## ANKRD40, Ankyrin repeat domain-containing protein 40 in Homo sapiens

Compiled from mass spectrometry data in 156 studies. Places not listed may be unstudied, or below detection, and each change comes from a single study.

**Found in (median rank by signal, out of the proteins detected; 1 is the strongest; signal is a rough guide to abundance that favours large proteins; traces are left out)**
• IMR-90 cells — #1900 of 7500 (1 study)
• cancer cell lines — #2900 of 7300 (1 study)
• MD55A3 cells — #3300 of 7700 (1 study)
• Caco-2 cells — #3300 of 6800 (3 studies, 2500 to 3700)
• Caco-2 cells (Homo sapiens with Severe acute respiratory syndrome coronavirus 2) — #3100 of 5900 (2 studies, 2600 to 3700)
• Panc-1 cells — #3900 of 8400 (3 studies, 3500 to 4700)
• perirhinal cortex — #3000 of 4900 (1 study)
• A549 cells (Homo sapiens with Influenza A virus) — #4000 of 8600 (1 study)
• HBEC3-KT cells — #3000 of 4600 (1 study)
• HT-29 cells — #4100 of 8300 (2 studies, 3900 to 4200)
• A2780 cells — #3900 of 7600 (2 studies, 3800 to 4000)
• GSC456 glioblastoma stem cells — #3800 of 7000 (1 study)
• Huh7 cells — #4100 of 8200 (3 studies, 2800 to 7200)
• BT-474 cells — #4100 of 8000 (2 studies, 2700 to 5500)
• embryonic stem cells — #3900 of 7200 (1 study)
• cultured breast cell line — #3900 of 6900 (1 study)
• colorectal tumor — #4700 of 10000 (1 study)
• A549 cells (Homo sapiens with Simian adenovirus Y25 with Severe acute respiratory syndrome coronavirus 2) — #3800 of 6400 (1 study)
• HCT116 cells — #3800 of 6500 (14 studies, middle half 3500 to 4400)
• iPSC-derived cardiomyocytes — #5000 of 11000 (1 study)
• LX-2 cells — #4100 of 7300 (2 studies, 3300 to 4900)
• K562 cells — #3900 of 6500 (2 studies, 3100 to 4600)
• 22Rv1 cells — #3900 of 6600 (2 studies, 3900 to 4000)
• MFM223 and MDA-MB-231 cells — #4000 of 6900 (1 study)
• HUVEC-CS cells — #3700 of 5900 (1 study)
• A431 cells — #4400 of 8000 (2 studies, 3800 to 5100)
• MDA-MB-231 cells — #4800 of 9400 (3 studies, 4800 to 6300)
• Calu-3 cells — #4300 of 7400 (1 study)
• A375 cells — #4600 of 8500 (2 studies, 4300 to 4900)
• fibroblasts — #4400 of 7300 (1 study)
• fibroblasts (Homo sapiens with Murine respirovirus) — #4400 of 7300 (1 study)
• 2-cell embryo — #4000 of 6100 (1 study)
• MCF-7 cells — #4600 of 8200 (2 studies, 4600 to 4700)
• SK-MEL-28 cells — #5400 of 11000 (1 study)
• MAST109 cells — #4900 of 8700 (1 study)
• Ramos cells — #4300 of 6800 (1 study)
• H1299 cells — #4600 of 7500 (2 studies, 4300 to 4800)
• HAP1 cells — #4600 of 7600 (5 studies, 4300 to 5700)
• T24 cells — #4000 of 5700 (1 study)
• HepG2 cells — #4800 of 8200 (6 studies, 1300 to 5400)
• Flp-In T-REx 293 cells — #4900 of 8300 (1 study)
• PC-3 cells — #4600 of 7500 (5 studies, 2800 to 5000)
• LPS141 cells — #4900 of 8200 (1 study)
• U2OS cells — #4700 of 7600 (3 studies, 4600 to 5200)
• colon cancer cells — #4200 of 6100 (1 study)
• induced pluripotent stem cells — #4800 of 8000 (7 studies, 2800 to 5500)
• D283 Med cells — #5300 of 9600 (1 study)
• melanoma cells — #4700 of 7400 (1 study)
• HEK293T cells — #4700 of 7400 (8 studies, middle half 4400 to 5300)
• Calu-3 cells (Homo sapiens with Severe acute respiratory syndrome coronavirus 2) — #4700 of 7500 (2 studies, 4200 to 5200)
• HEK293 cells — #5100 of 8600 (6 studies, 2200 to 5900)
• mesenchymal stem cells — #4400 of 6300 (1 study)
• HFFF-TERT fibroblasts (Homo sapiens with Human betaherpesvirus 5) — #4900 of 7800 (1 study)
• A549 cells — #4800 of 7400 (4 studies, 3800 to 6500)
• hTERT RPE-1 cells — #4700 of 7100 (1 study)
• SW480 cells — #5300 of 8800 (2 studies, 5000 to 5600)
• Mast97 cells — #5300 of 8700 (1 study)
• 1321N1 cells — #5900 of 11000 (1 study)
• SK-MEL-147 cells — #5100 of 8000 (1 study)
• MEG-01 cells — #5000 of 7400 (1 study)
• trophectoderm-like cells — #5400 of 8600 (1 study)
• NALM-6 cells — #5300 of 8100 (1 study)
• prostate cancer cells — #5800 of 9600 (1 study)
• KCNR cells — #5500 of 8700 (1 study)
• NCI-H2030 cells — #5300 of 7900 (1 study)
• SH-SY5Y cells — #5600 of 8700 (5 studies, 4300 to 6000)
• embryoid bodies — #5900 of 9500 (1 study)
• HT-1080 cells — #5800 of 8900 (1 study)
• LS180 cells — #6500 of 11000 (1 study)
• OVCAR-3 cells — #5900 of 8700 (2 studies, 5000 to 6800)
• cardiac endothelial cells — #5800 of 8400 (1 study)
• lymphoma cell lines — #6100 of 9100 (1 study)
• lung endothelial cells — #5900 of 8500 (1 study)
• Merkel cell carcinoma xenograft tumor (Homo sapiens with Mus musculus) — #7300 of 11000 (1 study)
• MDA-MB-468 cells — #7400 of 11000 (1 study)

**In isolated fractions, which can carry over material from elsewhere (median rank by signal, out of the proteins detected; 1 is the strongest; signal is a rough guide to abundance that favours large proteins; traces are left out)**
• LAPC-4 cells, extracellular vesicles — #740 of 5600 (1 study)

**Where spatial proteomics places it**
• cytosol — U2OS cells, SGBS adipocytes, SGBS preadipocytes, A549 cells

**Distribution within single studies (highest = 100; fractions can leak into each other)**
• autonomic ganglia cancer cell lines 100, bone cancer cell lines 50, pancreas cancer cell lines 48, esophagus cancer cell lines 44, down to thyroid cancer cells 24
• MDA-MB-453 cells 100, HCC1937 cells 70, HCC1599 cells 67, MDA-MB-468 cells 65, down to HCC2157 cells 49
• HLF cells 100, HepG2 cells 94, HuH-6 cells 91, HLE cells 87, down to HuH-1 cells 2

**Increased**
• human 22Rv1 prostate cancer cells vs human RWPE-1 benign prostate epithelial cells; 22Rv1 prostate cancer cells vs benign RWPE-1 cells, both in MEM: quantified only in 22Rv1 (n=3)
• cultured human cells; FBL knockdown vs scrambled control, 48 h: 1.8× (n=3)
• cultured human cells; FBL knockdown vs scrambled control, 96 h: 1.8× (n=3)
• embryoid bodies differentiated from human HS980 embryonic stem cells vs human HS980 embryonic stem cells; embryoid body differentiation vs undifferentiated stem cells: 1.6× (n=3)
• human HCCLM3 hepatocellular carcinoma cells; TGFB1 (10 ng/mL, 48 h) vs untreated: 1.8× (n=3)
• human HCT116 colorectal cancer cells; BRG1 knockout after 8 months vs early time point: 1.4× (n=2)
• human HEK293 cells; ATP5F1B knockout vs wild type: 1.6× (n=3)
• human HEK293T cells; MLN4924 vs DMSO in complete medium: 1.6× (n=4)
• human HMC3 microglial cells; narciclasine (24 h) vs DMSO: 1.8× (n=3)
• human induced pluripotent stem cells 201B7 vs human dermal fibroblasts HDF1388 in culture; iPSC 201B7 vs parental dermal fibroblasts: 3.1× (n=3)
• human K029A melanoma cells; pitavastatin plus GGPP vs pitavastatin alone, in BRAF-inhibitor resistant cells: 1.3× (n=3)
• human LNCaP prostate cancer cells vs human RWPE-1 benign prostate epithelial cells; LNCaP prostate cancer cells vs benign RWPE-1 cells, both in MEM: quantified only in LNCaP (n=3)
• human PC3 prostate cancer cells vs human RWPE-1 benign prostate epithelial cells; PC3 prostate cancer cells vs benign RWPE-1 cells, both in MEM: quantified only in PC3 (n=3)

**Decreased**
• human 1BR3-hTERT immortalized fibroblasts; 6 Gy irradiation (48 h) vs untreated, in PBRM1 knockout cells: 1.7× (n=2)
• chromatin fraction of human BLaER1 cells; 24 h after induction vs uninduced, both DMSO vehicle: quantified only in 0 h DMSO (n=3)
• 10-week cortical organoids differentiated from human induced pluripotent stem cells vs human induced pluripotent stem cells (UCLiOO017-A-1 line); cortical organoids (IDMA medium) vs undifferentiated iPSCs: quantified only in iPSC (n=3)
• patient-derived GNS166 glioma stem cells cultured as adherent neural stem cell cultures; 5 µM FRB56 vs untreated: 1.5× (n=4)
• human HCC827 lung adenocarcinoma cells; gefitinib-resistant HCC827/GR vs parental HCC827: 1.5× (n=3)
• human FreeStyle 293-F (HEK293) suspension cells; AAV5 triple transfection (72 h) vs mock transfection: 1.6× (n=3)
• human HEK293 cells; BI03058451 (1 µM, 24 h) vs DMSO: 1.5× (n=3)
• human HEK293 cells; cycloheximide (100 µg/ml, 24 h) vs DMSO: 1.4× (n=3)
• human HEK293 cells; CC-885 (1 µM, 24 h) vs DMSO: 1.5× (n=3)
• human HEK293T cells; DMAC1 knockout vs wild type: quantified only in wild type (n=3)
• human HEK293T cells; NDUFA8 knockout vs wild type: 1.9× (n=3)
• induced hepatocytes differentiated from human iPSCs in culture vs human induced pluripotent stem cells; induced hepatocytes vs iPSCs, both control: 2.4× (n=5)
• human hiPSC-derived Ngn2-induced neurons vs human hiPSCs; Ngn2-induced neurons (18 days) vs hiPSCs: 4.3× (n=2)
• H9 human embryonic stem cells differentiating into induced neurons by NGN2 induction; day 4 vs day 0 of neuronal differentiation: 1.6× (n=2)
• H9 human embryonic stem cells differentiating into induced neurons by NGN2 induction; day 6 vs day 0 of neuronal differentiation: 1.6× (n=2)
• H9 human embryonic stem cells differentiating into induced neurons by NGN2 induction; day 8 vs day 0 of neuronal differentiation: 1.5× (n=2)
• H9 human embryonic stem cells differentiating into induced neurons by NGN2 induction; day 10 vs day 0 of neuronal differentiation: 1.5× (n=2)
• H9 human embryonic stem cells differentiating into induced neurons by NGN2 induction; day 12 vs day 0 of neuronal differentiation: 1.5× (n=2)
• human iPSC-derived cells carrying doxycycline-inducible NGN2, cultured feeder-free; day 7 of neuronal induction vs undifferentiated iPSCs: 2.9× (n=3)
• human iPSC-derived cells carrying doxycycline-inducible NGN2, cultured feeder-free; day 14 of neuronal induction vs undifferentiated iPSCs: 2.4× (n=3)
• human induced pluripotent stem cells differentiated into keratinocytes in culture; day 17 of differentiation vs day 0: 2.2× (n=5)
• human Ff-I01 iPSCs differentiated into hepatocyte-like cells in 2D culture; day 17 of differentiation vs day 0 iPSCs: 2.6× (n=2)
• human Ff-I01 iPSCs differentiated into hepatocyte-like cells in 2D culture; day 21 of differentiation vs day 0 iPSCs: 3.7× (n=3)
• human K029A melanoma cells; pitavastatin (24 h) vs DMSO, in BRAF-inhibitor resistant cells: 1.4× (n=3)
• human LNCaP cells; compound T (48 h) vs DMSO: 1.6× (n=3)
• human MCF7 breast cancer cells; long-term estrogen deprivation vs parental regular medium: 1.7× (n=3)
• human MDA-MB-231 breast cancer cells; palbociclib (7 days) vs DMSO, in serum-containing medium: 1.7× (n=2)
• human MDA-MB-231 breast cancer cells; palbociclib (7 days) vs DMSO, serum-free medium for the last 24 h: 1.4× (n=3)
• human MM.1S multiple myeloma cells; E14 (1 µM, 18 h) vs DMSO: 1.6× (n=4)
• human NCI-H1944 lung adenocarcinoma cells; IFN-γ (48 h) vs no IFN-γ, both with PTP4A1 siRNA: 1.4× (n=3)
• human pancreatic ductal adenocarcinoma cells; JWJ-01-306 (3 days) vs DMSO: 1.8× (n=3)
• human pancreatic ductal adenocarcinoma cells; JWJ-01-306 (5 days) vs DMSO: 1.8× (n=3)
• human pancreatic ductal adenocarcinoma cells; sotorasib plus JWJ-01-306 vs sotorasib alone (5 days): 1.8× (n=3)
• human PC3 cells; compound T (48 h) vs DMSO: 3.6× (n=3)
• human ReNcell neural stem cells differentiated into neurons; day 18 vs day 0 of neuronal induction, 2D culture: 1.7× (n=2)
• human ReNcell neural stem cells differentiated into neurons; day 3 vs day 0 of neuronal induction, 3D culture: 1.4× (n=2)
• human ReNcell neural stem cells differentiated into neurons; day 8 vs day 0 of neuronal induction, 3D culture: 1.9× (n=2)
• human ReNcell neural stem cells differentiated into neurons; day 18 vs day 0 of neuronal induction, 3D culture: 1.7× (n=2)
• in vitro differentiated human SGBS adipocytes; 10 µM TBBPA vs DMSO (8 days): 2.1× (n=4)
• human SW1222 colorectal cancer cells; hypoxia vs normoxia, both at pH 7.4: 1.7× (n=3)

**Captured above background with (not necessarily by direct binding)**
• lysosome immunoprecipitates (LysoIP, HA-tagged) from patient-derived glioblastoma stem-like cells vs FLAG-tag control immunoprecipitates from patient-derived glioblastoma stem-like cells; HA lysosome IP vs FLAG control IP, both mepazine-treated: quantified only in HA mepazine (n=4)
• APEX2 proximity-labelling streptavidin pull-downs from human HEK293 Flp-In T-REx cells; APEX2-ULK1 vs APEX2 alone, both with non-targeting siRNA: 4.1× (n=3)
• anti-GFP pull-downs from human HEK293T cells transiently expressing GFP-fusion proteins; GFP-TRIB3 pull-down vs GFP alone: 9.2× (n=3)
• anti-GFP pull-downs from human HEK293T cells transiently expressing GFP-fusion proteins; GFP-TRIB3 N-terminal deletion pull-down vs GFP alone: 18× (n=3)
• anti-GFP pull-downs from human HEK293T cells transiently expressing GFP-fusion proteins; GFP-TRIB3 C-terminal deletion pull-down vs GFP alone: 12× (n=3)
• streptavidin pull-downs from human U2OS cells expressing myc-BirA* constructs; myc-BirA*-TLE1 proximity labelling vs myc-BirA* alone: quantified only in TLE1 bait (n=2)
• streptavidin pull-downs from human U2OS cells expressing myc-BirA* constructs; myc-BirA*-TLE3 proximity labelling vs myc-BirA* alone: quantified only in TLE3 bait (n=2)
• APEX2 proximity-labelling streptavidin pull-downs from human U2OS Flp-In T-REx cells expressing mitochondria-anchored FRB-FIS1; APEX2-ULK1 wild type vs APEX2 alone, both tethered to mitochondria: 4.1× (n=3)